## CAR 12:1

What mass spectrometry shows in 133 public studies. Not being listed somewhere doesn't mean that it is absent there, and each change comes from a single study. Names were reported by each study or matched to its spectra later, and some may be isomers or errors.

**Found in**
  blood plasma (Homo sapiens) — 30 studies
  blood serum (Homo sapiens) — 11 studies
  blood plasma (Mus musculus) — 10 studies
  blood serum (Mus musculus) — 10 studies
  liver (Mus musculus) — 9 studies
  blood plasma (Rattus norvegicus) — 5 studies
  urine (Homo sapiens) — 4 studies
  heart (Mus musculus) — 4 studies
  feces (Homo sapiens) — 3 studies
  left ventricle (Homo sapiens) — 3 studies
  brain (Mus musculus) — 3 studies
  cecal contents (Mus musculus) — 3 studies
  feces (Mus musculus) — 3 studies
  blood serum (Rattus norvegicus) — 3 studies
  liver (Rattus norvegicus) — 3 studies
  skeletal muscle (Bos taurus) — 2 studies
  blood (Homo sapiens) — 2 studies
  MCF7 cells (Homo sapiens) — 2 studies
  cerebrospinal fluid (Homo sapiens) — 2 studies
  kidney (Mus musculus) — 2 studies
  right ventricle (Rattus norvegicus) — 2 studies
  feces (microbial community with Homo sapiens) — 2 studies
  blood serum (Bos taurus) — 1 study
  duodenum (Canis lupus familiaris) — 1 study
  ileum (Canis lupus familiaris) — 1 study
  colon (Canis lupus familiaris) — 1 study
  rectum (Canis lupus familiaris) — 1 study
  embryo (Danio rerio) — 1 study
  fruit (Fragaria x ananassa) — 1 study
  glioma neurospheres (Homo sapiens) — 1 study
  GSC 8-11 cells (Homo sapiens) — 1 study
  skeletal muscle (Homo sapiens) — 1 study
  muscle (Homo sapiens) — 1 study
  K562 cells (Homo sapiens) — 1 study
  blood serum (Homo sapiens with Plasmodium falciparum) — 1 study
  platelets (Homo sapiens) — 1 study
  liver (Homo sapiens) — 1 study
  induced pluripotent stem cells (Homo sapiens) — 1 study
  pluripotent stem cells (Homo sapiens) — 1 study
  definitive endoderm (Homo sapiens) — 1 study
  anterior foregut endoderm (Homo sapiens) — 1 study
  lung progenitor cells (Homo sapiens) — 1 study
  intestinal lumen (Homo sapiens) — 1 study
  stool (Homo sapiens) — 1 study
  thyroid (Homo sapiens) — 1 study
  CD8 CAR-T cells (Homo sapiens) — 1 study
  BT-474 cells (Homo sapiens) — 1 study
  CAL-120 cells (Homo sapiens) — 1 study
  HCC1806 cells (Homo sapiens) — 1 study
  Hs 578T cells (Homo sapiens) — 1 study
  MDA-MB-231 cells (Homo sapiens) — 1 study
  MDA-MB-468 cells (Homo sapiens) — 1 study
  SUM159PT cells (Homo sapiens) — 1 study
  vitreous humor (Homo sapiens) — 1 study
  red blood cells (Homo sapiens) — 1 study
  clear cell renal cell carcinoma (Homo sapiens) — 1 study
  kidney (Homo sapiens) — 1 study
  MDS-L cells (Homo sapiens) — 1 study
  leaf (Lactuca sativa) — 1 study
  hepatic portal vein serum (Macaca fascicularis) — 1 study
  CD8 T cells (Mus musculus) — 1 study
  soleus muscle (Mus musculus) — 1 study
  quadriceps muscle (Mus musculus) — 1 study
  bone marrow (Mus musculus) — 1 study
  hypothalamus (Mus musculus) — 1 study
  nucleus accumbens (Mus musculus) — 1 study
  epididymal adipose tissue (Mus musculus) — 1 study
  cerebral cortex (Mus musculus) — 1 study
  skeletal muscle (Mus musculus) — 1 study
  small intestine contents (Mus musculus) — 1 study
  blood plasma (Mus musculus with Plasmodium chabaudi) — 1 study
  red blood cells (Mus musculus) — 1 study
  duodenum (Mus musculus) — 1 study
  lung (Mus musculus) — 1 study
  skeletal muscle (tibialis anterior) (Mus musculus) — 1 study
  skeletal muscle (upper arm) (Mus musculus) — 1 study
  cecum (Mus musculus with Escherichia coli) — 1 study
  spleen and lymph node CD8+ T cells (Mus musculus) — 1 study
  CAR-T cells (Mus musculus) — 1 study
  CD8 CAR-T cells (Mus musculus) — 1 study
  stomach contents (Mus musculus) — 1 study
  proximal small intestine contents (Mus musculus) — 1 study
  mid small intestine contents (Mus musculus) — 1 study
  distal small intestine contents (Mus musculus) — 1 study
  colon contents (Mus musculus) — 1 study
  bone marrow-derived macrophages (Mus musculus) — 1 study
  spleen (Mus musculus) — 1 study
  liver tumor (Mus musculus) — 1 study
  gastrocnemius muscle (Mus musculus) — 1 study
  blood serum (Oncorhynchus mykiss) — 1 study
  intestine (Rattus norvegicus) — 1 study
  hippocampus (Rattus norvegicus) — 1 study
  cortex (Rattus norvegicus) — 1 study
  hypothalamus (Rattus norvegicus) — 1 study
  gastrocnemius muscle (Rattus norvegicus) — 1 study
  skeletal muscle (vastus lateralis) (Rattus norvegicus) — 1 study
  heart (Rattus norvegicus) — 1 study
  kidney (Rattus norvegicus) — 1 study
  adrenal gland (Rattus norvegicus) — 1 study
  colon (Rattus norvegicus) — 1 study
  spleen (Rattus norvegicus) — 1 study
  ovary (Rattus norvegicus) — 1 study
  lung (Rattus norvegicus) — 1 study
  small intestine (Rattus norvegicus) — 1 study
  brown adipose tissue (Rattus norvegicus) — 1 study
  white adipose tissue (Rattus norvegicus) — 1 study
  vena cava (Rattus norvegicus) — 1 study
  fruit (Solanum lycopersicum) — 1 study

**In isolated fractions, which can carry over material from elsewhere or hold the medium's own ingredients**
  endometrial mesenchymal stem cells, culture medium (Homo sapiens) — 1 study
  HT-29 cells, culture medium (Homo sapiens) — 1 study
  Caco-2 cells, culture medium (Homo sapiens) — 1 study
  skeletal muscle, mitochondria (Homo sapiens) — 1 study
  BT-474 cells, culture medium (Homo sapiens) — 1 study

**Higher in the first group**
  plasma of young adult volunteers; immediately after 90-minute run vs before run: 3-fold (n=19)
  plasma of young adult volunteers; 60 min after 90-minute run vs before run: 1.8-fold (n=19)
  blood plasma of adult male FVB/NJ mice; streptozotocin-induced diabetes (16 weeks) vs non-diabetic vehicle: 1.6-fold (n=6)
  serum of male student race walkers; immediately after race walking vs before exercise: 2.5-fold (n=19)
  serum of male student race-walking athletes; immediately after race walk vs before race walk: 2.3-fold (n=19)
  bone marrow of adult male C57BL/6J mice; high-fat diet vs normal diet: 2-fold (n=3)
  cecal contents of 129S1/SvImJ mice; metronidazole vs placebo, both on high-fat diet: quantified only in 129J HFD metronidazole (n=4)
  cecal contents of 129S1/SvImJ mice; vancomycin vs placebo, both on high-fat diet: quantified only in 129J HFD vancomycin (n=4)
  cecal contents of C57BL/6J mice; metronidazole vs placebo, both on high-fat diet: 54-fold (n=4)
  cecal contents of C57BL/6J mice; vancomycin vs placebo, both on high-fat diet: 45-fold (n=4)
  luminal contents of the cecum of C57BL/6 mice; amoxicillin vs vehicle: 6.7-fold (n=6)
  luminal contents of the colon of C57BL/6 mice; amoxicillin vs vehicle: 5.7-fold (n=5)
  embryos of Caenorhabditis elegans; parental P. vranovensis exposure vs parental E. coli HB101: 3.7-fold (n=2)
  feces of infants and young children; age 2 months vs birth: 1.6-fold (n=40)
  feces of female C57BL/6J mice bearing subcutaneous tumors; grain-based chow vs low-fiber purified diet, both with anti-PD-1: 7.2-fold (n=6)
  hepatic portal vein blood serum of aged male cynomolgus macaques; high-fat high-sugar diet vs chow diet control: 7.2-fold (n=3)
  liver of male C57BL/6J mice; aged (112 weeks) vs young (8 weeks): 2.4-fold (n=5)
  liver of male Wistar rats; 3% D-allulose diet vs control diet: 1.8-fold (n=6)
  liver of adult mice with AAV-mediated hepatocyte Cox10 deletion or floxed controls; Cox10 knockout vs Cox10 floxed control: 3.6-fold (n=5)
  liver of adult female NSG mice; Fasnall (1 h) vs control: 2-fold (n=3)
  liver of adult female NSG mice; Fasnall (6 h) vs control: 2.6-fold (n=3)
  liver of male obese-prone CD Sprague Dawley rats fed a high-fat/high-sucrose diet; GalNAc-siChREBP vs GalNAc-siCtrl: 2.1-fold (n=4)
  right ventricular free wall of adult male rats; SC144 vs vehicle, both in monocrotaline rats: 1.8-fold (n=10)
  cooked pectoralis profundus muscle of Black Angus cattle; pasture-finished vs grain-finished: 4.7-fold (n=18)
  luminal contents of the stomach of C57BL/6 mice; amoxicillin vs vehicle: 7.5-fold (n=6)

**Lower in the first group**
  blood plasma of healthy adult volunteers; 4 h after GLA fat meal vs baseline: 1.7-fold (n=22)
  blood plasma of adult male F344 rats vs blood plasma of adult female F344 rats; male vs female, sedentary controls: 2-fold (n=5)
  human BT-474 breast cancer cells (intracellular metabolites); 5 uM Fasnall vs untreated: 1.9-fold (n=3)
  human BT-474 breast cancer cells (intracellular metabolites); 40 uM Fasnall vs untreated: 2.3-fold (n=3)
  culture medium of human Caco-2 cells; 200 nM Bxa protein vs buffer control: 4.1-fold (n=3)
  CD8 T cells purified from mice 7 days after bone marrow transplantation; graft-versus-host disease vs control: 4.1-fold (n=3)
  feces of mice; iron dextran infusion vs saline infusion: 1.6-fold (n=27)
  feces of infants and young children; age 24 months vs birth: 35-fold (n=40)
  human GSC 8-11 glioblastoma stem-like cells; ACADM knockdown (shACADM4) vs scrambled shRNA: 2.4-fold (n=4, technical repeats)
  culture medium of human HT-29 cells; 200 nM Bxa protein vs buffer control: 7.7-fold (n=3)
  intestine of rats after sham surgery; glycerol trioleate gavage vs water gavage, both after sham surgery: 2-fold (n=8)
  skeletal muscle biopsies from obese adults; high vs low adipose fatty acid release rate: 2.8-fold (n=8)
  urine of adult human donors; diabetic kidney disease vs healthy control: 2.5-fold (n=15)